== Mycobacterium tuberculosis Rv1211 – Conserved protein ==

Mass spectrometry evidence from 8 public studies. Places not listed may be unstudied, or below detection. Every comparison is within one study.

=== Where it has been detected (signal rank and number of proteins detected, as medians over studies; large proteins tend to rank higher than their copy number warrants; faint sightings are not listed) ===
cultured cells; #150 of 2000 (7 studies, 10 to 1400)

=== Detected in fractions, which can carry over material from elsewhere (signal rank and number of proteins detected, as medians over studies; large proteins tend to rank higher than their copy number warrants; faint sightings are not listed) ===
cultured cells, culture medium; #14 of 780 (1 study)

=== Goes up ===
cell lysate of Mycobacterium tuberculosis clinical isolate S169 cultures; acid stress pH 4.5 vs pH 6.5: 1.7-fold (n=3)
culture filtrate of Mycobacterium tuberculosis clinical isolate S169 cultures; acid stress pH 4.5 vs pH 6.5: 4-fold (n=3)

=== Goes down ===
Mycobacterium tuberculosis H37Ra cells grown in 7H9 medium with OADC; corramycin (0.125x MIC, 5 d) vs DMSO: 1.6-fold (n=4)